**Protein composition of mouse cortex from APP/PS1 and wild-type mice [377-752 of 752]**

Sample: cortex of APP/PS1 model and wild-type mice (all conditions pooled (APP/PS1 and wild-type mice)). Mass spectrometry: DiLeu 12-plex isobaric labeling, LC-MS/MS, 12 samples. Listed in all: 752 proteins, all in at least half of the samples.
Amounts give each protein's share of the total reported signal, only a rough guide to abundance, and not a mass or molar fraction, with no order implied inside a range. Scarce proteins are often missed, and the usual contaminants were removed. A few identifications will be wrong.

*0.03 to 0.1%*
* Abi1 [Q8CBW3]
* Acat1 [Q8QZT1]
* Acot7 [Q91V12]
* Actn2 [Q9JI91]
* Adh5 [P28474]
* Anxa5 [P48036]
* Apoe [P08226]
* Arf5 [P84084]
* Atl1 [Q8BH66]
* Atp6v1h [Q8BVE3]
* Calb1 [P12658]
* Calu [O35887]
* Camk4 [P08414]
* Camkv [Q3UHL1]
* Cct4 [P80315]
* Cct5 [P80316]
* Cdc42 [P60766]
* Cdv3 [Q4VAA2]
* Cep170b [Q80U49]
* Ckmt1 [P30275]
* Cntnap1 [O54991]
* Cox7a2 [P48771]
* Crmp1 [P97427]
* Crym [O54983]
* Csrp1 [P97315]
* Cst3 [P21460]
* Cyrib [Q921M7]
* Dclk1 [Q9JLM8]
* Dctn1 [O08788]
* Dpysl4 [O35098]
* Dstn [Q9R0P5]
* Eif1 [P48024]
* Eif4b [Q8BGD9]
* Ephx1 [Q9D379]
* Eps15l1 [Q60902]
* Faim2 [Q8K097]
* Fbxl16 [A2RT62]
* Gabrb3 [P63080]
* Gad1 [P48318]
* Gdi2 [Q61598]
* Glod4 [Q9CPV4]
* Gls [D3Z7P3]
* Gsn [P13020]
* Hnrnpa1 [P49312]
* Hnrnpm [Q9D0E1]
* Hpcal4 [Q8BGZ1]
* Hsp90b1 [P08113]
* Hspa4l [P48722]
* Idh3a [Q9D6R2]
* Lmna [P48678]
* Map4 [P27546]
* Mapk1 [P63085]
* Mink1 [Q9JM52]
* Mrps2 [Q924T2]
* Ndufb10 [Q9DCS9]
* Ndufb9 [Q9CQJ8]
* Ndufv1 [Q91YT0]
* Nsfl1c [Q9CZ44]
* Nt5c [Q9JM14]
* Ntm [Q99PJ0]
* Nudt3 [Q9JI46]
* Osbpl1a [Q91XL9]
* Phf24 [Q80TL4]
* Phgdh [Q61753]
* Pip5k1c [O70161]
* Pitpna [P53810]
* Ppm1h [Q3UYC0]
* Ppp2r1a [Q76MZ3]
* Prdx1 [P35700]
* Psma7 [Q9Z2U0]
* Psmc4 [P54775]
* Psmd6 [Q99JI4]
* Rab3a [P63011]
* Rab5c [P35278]
* Rab7a [P51150]
* Rala [P63321]
* Rims1 [Q99NE5]
* Rpl31 [P62900]
* Serbp1 [Q9CY58]
* Sh3glb2 [Q8R3V5]
* Slc2a3 [P32037]
* Slc38a3 [Q9DCP2]
* Slc4a4 [O88343]
* Slc8a2 [Q8K596]
* Slk [O54988]
* Sptb [P15508]
* Syp [Q62277]
* Syt7 [Q9R0N7]
* Tagln3 [Q9R1Q8]
* Tceal5 [Q8CCT4]
* Trim28 [Q62318]
* Tufm [Q8BFR5]
* Ube2l3 [P68037]
* Uqcrfs1 [Q9CR68]
* Vapa [Q9WV55]
* Vdac2 [Q60930]
* Wipf2 [Q6PEV3]

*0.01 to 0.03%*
* Aak1 [Q3UHJ0]
* Aars1 [Q8BGQ7]
* Aco1 [P28271]
* Actr1a [P61164]
* Actr1b [Q8R5C5]
* Adcy5 [P84309]
* Add2 [Q9QYB8]
* Adk [P55264]
* Ahcy [P50247]
* Aifm1 [Q9Z0X1]
* Aimp1 [P31230]
* Ak1 [Q9R0Y5]
* Ak4 [Q9WUR9]
* Anp32a [O35381]
* Ap1g1 [P22892]
* Apba1 [B2RUJ5]
* App [P12023]
* Arpp19 [P56212]
* Atp5pb [Q9CQQ7]
* Atp5pd [Q9DCX2]
* Atp6v1c1 [Q9Z1G3]
* Atp6v1f [Q9D1K2]
* Bcat1 [P24288]
* Brsk1 [Q5RJI5]
* Bsg [P18572]
* Btf3l4 [Q9CQH7]
* Btg4 [O70552]
* C2cd2l [Q80X80]
* Cadm1 [Q8R5M8]
* Camk2d [Q6PHZ2]
* Camk2g [Q923T9]
* Camkk1 [Q8VBY2]
* Cand1 [Q6ZQ38]
* Capza2 [P47754]
* Cbr1 [P48758]
* Clip2 [Q9Z0H8]
* Clstn1 [Q9EPL2]
* Cntn2 [Q61330]
* Copa [Q8CIE6]
* Cops2 [P61202]
* Cox5b [P19536]
* Crat [P47934]
* Csnk2a1 [Q60737]
* Ctnna2 [Q61301]
* Cyb5b [Q9CQX2]
* Cyb5r3 [Q9DCN2]
* Cyc1 [Q9D0M3]
* Dbnl [Q62418]
* Ddah1 [Q9CWS0]
* Ddb1 [Q3U1J4]
* Decr1 [Q9CQ62]
* Dnajc6 [Q80TZ3]
* Dnm1l [Q8K1M6]
* Dpp10 [Q6NXK7]
* Dync1i2 [O88487]
* Efr3b [Q6ZQ18]
* Ehd3 [Q9QXY6]
* Eif3a [P23116]
* Eif4a2 [P10630]
* Eif4g1 [Q6NZJ6]
* Epb41l1 [Q9Z2H5]
* Eprs1 [Q8CGC7]
* Evl [P70429]
* Fabp3 [P11404]
* Fam241b [Q9D882]
* G3bp2 [P97379]
* Gng12 [Q9DAS9]
* Gng2 [P63213]
* Gng4 [P50153]
* Gnptab [Q69ZN6]
* Gphn [Q8BUV3]
* Gpr158 [Q8C419]
* Gsk3b [Q9WV60]
* Gstp1 [P19157]
* H2ac20 [Q64523]
* Hapln1 [Q9QUP5]
* Hdgf [P51859]
* Hnrnpa0 [Q9CX86]
* Hnrnph2 [P70333]
* Hnrnpll [Q921F4]
* Hprt1 [P00493]
* Hsbp1 [Q9CQZ1]
* Huwe1 [Q7TMY8]
* Idh2 [P54071]
* Immt [Q8CAQ8]
* Inpp4a [Q9EPW0]
* Itpka [Q8R071]
* Itpr1 [P11881]
* Jpt1 [P97825]
* Kbtbd11 [Q8BNW9]
* Kiaa0513 [Q8R0A7]
* Kras [P32883]
* Lactb [Q9EP89]
* Lgalsl [Q8VED9]
* Lrpprc [Q6PB66]
* Macroh2a1 [Q9QZQ8]
* Magi1 [Q6RHR9]
* Map6d1 [Q14BB9]
* Mapre1 [Q61166]
* Mapre2 [Q8R001]
* Mark2 [Q05512]
* Mgll [O35678]
* Mrtfb [P59759]
* Myh9 [Q8VDD5]
* Myo6 [Q64331]
* Napa [Q9DB05]
* Naxe [Q8K4Z3]
* Ncan [P55066]
* Ndrg2 [Q9QYG0]
* Ndufa10 [Q99LC3]
* Ndufa4 [Q62425]
* Ndufa6 [Q9CQZ5]
* Ndufa8 [Q9DCJ5]
* Ndufb11 [O09111]
* Ndufb4 [Q9CQC7]
* Ndufb8 [Q9D6J5]
* Ndufs4 [Q9CXZ1]
* Nrxn1 [Q9CS84]
* Nrxn3 [Q6P9K9]
* Ogt [Q8CGY8]
* Ola1 [Q9CZ30]
* Pa2g4 [P50580]
* Palm [Q9Z0P4]
* Pcsk1n [Q9QXV0]
* Pdxp [P60487]
* Pfkl [P12382]
* Phactr1 [Q2M3X8]
* Pls3 [Q99K51]
* Prdx2 [Q61171]
* Prdx3 [P20108]
* Psma2 [P49722]
* Psma3 [O70435]
* Psma5 [Q9Z2U1]
* Psma6 [Q9QUM9]
* Psmd1 [Q3TXS7]
* Psmd2 [Q8VDM4]
* Ptges3 [Q9R0Q7]
* Ptk2b [Q9QVP9]
* Ptpa [P58389]
* Purb [O35295]
* Rap1b [Q99JI6]
* Rasal1 [Q9Z268]
* Rbmxl1 [Q91VM5]
* Rpl10a [P53026]
* Rpl10l [P86048]
* Rplp0 [P14869]
* Rtcb [Q99LF4]
* Ryr2 [E9Q401]
* Safb [D3YXK2]
* Sbf1 [Q6ZPE2]
* Scai [Q8C8N2]
* Scyl2 [Q8CFE4]
* Septin2 [P42208]
* Septin8 [Q8CHH9]
* Sf3b1 [Q99NB9]
* Sfpq [Q8VIJ6]
* Sh3bgrl3 [Q91VW3]
* Shank2 [Q80Z38]
* Shank3 [Q4ACU6]
* Skp1 [Q9WTX5]
* Slc17a6 [Q8BLE7]
* Slc30a3 [P97441]
* Slc6a11 [P31650]
* Sorbs2 [Q3UTJ2]
* Sucla2 [Q9Z2I9]
* Th [P24529]
* Tln2 [Q71LX4]
* Tmx2 [Q9D710]
* Tom1l2 [Q5SRX1]
* Tomm70 [Q9CZW5]
* Tpm3 [P21107]
* Tubb3 [Q9ERD7]
* Txnrd1 [Q9JMH6]
* Uba3 [Q8C878]
* Ube2n [P61089]
* Ugp2 [Q91ZJ5]
* Unc13a [Q4KUS2]
* Usp5 [P56399]
* Vamp2 [P63044]
* Vapb [Q9QY76]
* Vars1 [Q9Z1Q9]
* Vdac3 [Q60931]
* Vgf [Q0VGU4]
* Wdr26 [Q8C6G8]
* Yars1 [Q91WQ3]
* Ywhaq [P68254]

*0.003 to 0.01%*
* Actr3b [Q641P0]
* Adck1 [Q9D0L4]
* Adsl [P54822]
* Ank3 [G5E8K5]
* Ap3b2 [Q9JME5]
* Asns [Q61024]
* Ass1 [P16460]
* Atp6v1g2 [Q9WTT4]
* Auh [Q9JLZ3]
* Cadps2 [Q8BYR5]
* Cap1 [P40124]
* Cbx3 [P23198]
* Cct8 [P42932]
* Coro7 [Q9D2V7]
* Cul3 [Q9JLV5]
* Ddc [O88533]
* Dhx9 [O70133]
* Diras2 [Q5PR73]
* Dnaja2 [Q9QYJ0]
* Dnm3 [Q8BZ98]
* Dpp6 [Q9Z218]
* Dst [Q91ZU6]
* Eea1 [Q8BL66]
* Eif5a [P63242]
* Epb41l2 [O70318]
* Ephx2 [P34914]
* Fech [P22315]
* Git1 [Q68FF6]
* Gnb2 [P62880]
* Grm2 [Q14BI2]
* Hint2 [Q9D0S9]
* Hnrnpab [Q99020]
* Hspa2 [P17156]
* Hspe1 [Q64433]
* Ipo5 [Q8BKC5]
* Iqsec1 [Q8R0S2]
* Iqsec2 [Q5DU25]
* Kcna1 [P16388]
* Khdrbs1 [Q60749]
* Lars2 [Q8VDC0]
* M6pr [P24668]
* Madd [Q80U28]
* Mag [P20917]
* Mtch1 [Q791T5]
* Mtcl3 [Q6NZL0]
* Ncdn [Q9Z0E0]
* Ndrg1 [Q62433]
* Ndufs2 [Q91WD5]
* Omg [Q63912]
* Pde1a [Q61481]
* Pde1b [Q01065]
* Pde2a [Q922S4]
* Plcb1 [Q9Z1B3]
* Ppa1 [Q9D819]
* Ppp1r1a [Q9ERT9]
* Psmc2 [P46471]
* Ptprz1 [B9EKR1]
* Rab11fip5 [Q8R361]
* Rab3gap1 [Q80UJ7]
* Rab5b [P61021]
* Rpl8 [P62918]
* Rplp2 [P99027]
* Rrbp1 [Q99PL5]
* Smpd3 [Q9JJY3]
* Srr [Q9QZX7]
* Stmn1 [P54227]
* Syncrip [Q7TMK9]
* Tf [Q921I1]
* Ube2o [Q6ZPJ3]
* Ubqln2 [Q9QZM0]
* Vat1l [Q80TB8]

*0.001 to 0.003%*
* Aldh2 [P47738]
* Ap3d1 [O54774]
* Bphl [Q8R164]
* Camk1d [Q8BW96]
* Cenpv [Q9CXS4]
* Copb1 [Q9JIF7]
* Dguok [Q9QX60]
* Dlg3 [P70175]
* Gpc1 [Q9QZF2]
* Plxna1 [P70206]
* Ptprs [B0V2N1]
* Sgtb [Q8VD33]
* Slc4a10 [Q5DTL9]
* Upf1 [Q9EPU0]
* Ywhah [P68510]

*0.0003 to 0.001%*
* Cops6 [O88545]
* Ddx1 [Q91VR5]
* Fmr1 [P35922]
* Gnaz [O70443]
* Gripap1 [Q8VD04]
* Sf3a1 [Q8K4Z5]
* Spag9 [Q58A65]